## Polar metabolites in SDHB-knockout versus wild-type human HEK293T cells

SDHB encodes the iron–sulfur subunit of succinate dehydrogenase, the enzyme that oxidises succinate to fumarate in the TCA cycle and passes electrons to coenzyme Q as complex II. HEK293T cells lacking SDHB were made with CRISPR-Cas9 and compared with the parental line, both grown in uridine-supplemented DMEM. Polar metabolites were measured by targeted GC-MS/MS.

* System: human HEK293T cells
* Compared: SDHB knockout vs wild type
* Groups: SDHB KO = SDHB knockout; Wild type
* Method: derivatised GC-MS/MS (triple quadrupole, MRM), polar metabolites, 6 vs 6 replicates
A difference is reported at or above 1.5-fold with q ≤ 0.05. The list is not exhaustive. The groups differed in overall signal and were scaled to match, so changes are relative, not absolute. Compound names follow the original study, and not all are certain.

Of 193 compounds compared, 12 were higher and 28 lower in “SDHB KO” than in “Wild type”.

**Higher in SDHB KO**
metabolite,fold,same direction in
Succinic acid,89×,6/6
Proline,9.9×,6/6
Glutaric acid,5×,6/6
Serine,3.2×,6/6
Xylulose,2.9×,6/6
Ribulose,2.6×,6/6
Dihydroxyacetone,2.5×,6/6
Xylitol,2.4×,6/6
Glyoxylic acid,2.1×,6/6
Dimethylglycine,2.1×,6/6
Uracil,1.9×,6/6
Ethanolamine,1.8×,6/6

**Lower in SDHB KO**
name,fold,same direction in
Asparagine,13×,6/6
2-Aminooctanoic acid,13×,6/6
N-Acetylaspartic acid,11×,6/6
2-Aminopimelic acid,5.7×,6/6
Citric acid,5.6×,6/6
Methylmalonic acid,5.4×,6/6
Aspartic acid,5.1×,6/6
Malic acid,4.9×,6/6
cis-Aconitic acid,4.6×,6/6
Isocitric acid,4.6×,6/6
N-Acetylglutamic acid,4.4×,6/6
Fumaric acid,3.9×,6/6
Homocysteine,3.8×,6/6
3-Hydroxy-3-methylglutaric acid,3.4×,6/6
2-Oxoglutaric acid,3×,6/6
Glutamic acid,2.5×,6/6
3-Hydroxyisobutyric acid,2.4×,6/6
3-Sulfinoalanine,2.3×,6/6
Glutamic acid gamma-methyl ester,1.9×,6/6
Alanine,1.8×,6/6
Hydroxyphenyllactic acid,1.7×,6/6
Maleic acid,1.7×,6/6
3-Hydroxyglutaric acid,1.6×,6/6
2-Hydroxyglutaric acid,1.6×,6/6
Maltose,1.6×,6/6
Arabinose,1.5×,6/6
Lathosterol,1.5×,6/6
Cystathionine,1.5×,6/6

Succinate rises almost ninety-fold, while intermediates downstream of the block (fumarate, malate, citrate, isocitrate, cis-aconitate, 2-oxoglutarate) fall. Aspartate and asparagine also drop, consistent with the loss of respiration-driven aspartate synthesis. Proline rises strongly and 2-aminooctanoic acid falls. The replicates are repeat cultures of the knockout cells rather than independent knockout lines.